== Secretory carrier-associated membrane protein 3 (SCAMP3), Oryza sativa ==

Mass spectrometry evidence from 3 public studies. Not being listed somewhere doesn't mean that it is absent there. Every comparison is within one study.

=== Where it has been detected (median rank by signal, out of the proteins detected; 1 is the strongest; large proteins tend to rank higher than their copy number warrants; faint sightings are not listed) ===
* leaf — rank 2100 of 5200 (2 studies, 660 to 3500)
* shoot (Oryza sativa with Rhizoctonia solani) — rank 3000 of 4300 (1 study)

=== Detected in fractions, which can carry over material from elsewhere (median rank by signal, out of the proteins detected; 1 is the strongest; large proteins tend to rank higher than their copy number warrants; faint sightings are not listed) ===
* shoot, extracellular vesicles (Oryza sativa with Rhizoctonia solani) — rank 880 of 3300 (1 study)
* shoot, extracellular vesicles — rank 1000 of 3900 (1 study)